**PC O-38:2**

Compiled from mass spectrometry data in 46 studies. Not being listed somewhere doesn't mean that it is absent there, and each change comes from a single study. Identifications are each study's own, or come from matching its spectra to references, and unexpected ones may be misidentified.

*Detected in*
liver (Mus musculus): 8 studies
blood serum (Homo sapiens): 4 studies
brain (Mus musculus): 3 studies
blood serum (Mus musculus): 3 studies
blood serum (Rattus norvegicus): 3 studies
cerebral cortex (Mus musculus): 2 studies
skeletal muscle (Mus musculus): 2 studies
blood plasma (Mus musculus): 2 studies
blood plasma (Rattus norvegicus): 2 studies
liver (Rattus norvegicus): 2 studies
blood serum (Bos taurus): 1 study
skeletal muscle (Danio rerio): 1 study
whole body (Haemonchus contortus): 1 study
HEK293 cells (Homo sapiens): 1 study
melanoma xenograft tumor (Homo sapiens with Mus musculus): 1 study
22Rv1 cells (Homo sapiens): 1 study
induced pluripotent stem cells (Homo sapiens): 1 study
pluripotent stem cells (Homo sapiens): 1 study
definitive endoderm (Homo sapiens): 1 study
anterior foregut endoderm (Homo sapiens): 1 study
lung progenitor cells (Homo sapiens): 1 study
brain organoids (Homo sapiens): 1 study
HepG2 cells (Homo sapiens): 1 study
prostate cell lines (Homo sapiens): 1 study
superior frontal white matter (Homo sapiens): 1 study
superior parietal grey matter (Homo sapiens): 1 study
superior parietal white matter (Homo sapiens): 1 study
U2OS cells (Homo sapiens): 1 study
blood plasma (Homo sapiens): 1 study
feces (Homo sapiens): 1 study
MIA PaCa-2 cells (Homo sapiens): 1 study
brain (Mesocricetus auratus): 1 study
small intestine (Mus musculus): 1 study
epididymal adipose tissue (Mus musculus): 1 study
entorhinal cortex (Mus musculus): 1 study
primary visual cortex (Mus musculus): 1 study
cortical neurons (Mus musculus): 1 study
C2C12 cells (Mus musculus): 1 study
spinal cord (Mus musculus): 1 study
lung (Mus musculus): 1 study
heart (Mus musculus): 1 study
mPDAC1 cells (Mus musculus): 1 study
pancreatic cancer cells (Mus musculus): 1 study
feces (Mus musculus): 1 study
blood serum (Oncorhynchus mykiss): 1 study
hippocampus (Rattus norvegicus): 1 study
lung (Rattus norvegicus): 1 study

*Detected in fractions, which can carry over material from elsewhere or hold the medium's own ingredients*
endometrial mesenchymal stem cells, culture medium (Homo sapiens): 1 study
blood plasma, HDL (Homo sapiens): 1 study

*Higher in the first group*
LCT-MCT ketogenic diet vs control diet [plasma of mice bearing WM3000 human melanoma xenografts]: 1.6-fold (n=12)
LCT-MCT ketogenic diet vs control diet [plasma of mice bearing WM47 human melanoma xenografts]: 1.6-fold (n=7)
PTEN and TP53 knockout vs wild type, both 4 months old [human iPSC-derived brain organoids]: 1.8-fold (n=5)
aged (112 weeks) vs young (8 weeks) [liver of male C57BL/6J mice]: 1.7-fold (n=5)
lipid-depleted vs lipid-replete serum, in RPMI [KrasG12D; Trp53-null mouse pancreatic ductal adenocarcinoma cells (mPDAC1) cultured in RPMI-1640]: 3.7-fold (n=3)
lipid-depleted vs lipid-replete serum, in TIFM [KrasG12D; Trp53-null mouse pancreatic ductal adenocarcinoma cells (mPDAC1) cultured in TIFM]: 2.6-fold (n=3)

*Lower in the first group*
lauric acid-rich diet vs normal chow, both with vehicle [plasma of female mice with experimental autoimmune encephalomyelitis]: 2.7-fold (n=9)
high-fat diet vs chow diet, both with plain water [serum of adult male C57BL/6 mice]: 2.7-fold (n=11)
Cre-positive (Myrf loss) vs Cre-negative, 12 weeks after tamoxifen [brain of Plp1-iCKO-Myrf mice]: 1.7-fold (n=5)
Cre-positive (Myrf loss) vs Cre-negative, 18 weeks after tamoxifen [brain of Plp1-iCKO-Myrf mice]: 2-fold (n=6)
Cre-positive (Myrf loss) vs Cre-negative, 24 weeks after tamoxifen [brain of Plp1-iCKO-Myrf mice]: 2-fold (n=4)
Sob-AM2 chow vs control chow in Cre-positive mice, 12 weeks after tamoxifen [brain of Plp1-iCKO-Myrf mice]: 1.5-fold (n=8)
Cre-positive (Myrf loss) vs Cre-negative, 12 weeks after tamoxifen [spinal cord of Plp1-iCKO-Myrf mice]: 3.5-fold (n=5)
Cre-positive (Myrf loss) vs Cre-negative, 18 weeks after tamoxifen [spinal cord of Plp1-iCKO-Myrf mice]: 6.4-fold (n=8)
Cre-positive (Myrf loss) vs Cre-negative, 24 weeks after tamoxifen [spinal cord of Plp1-iCKO-Myrf mice]: 5-fold (n=3)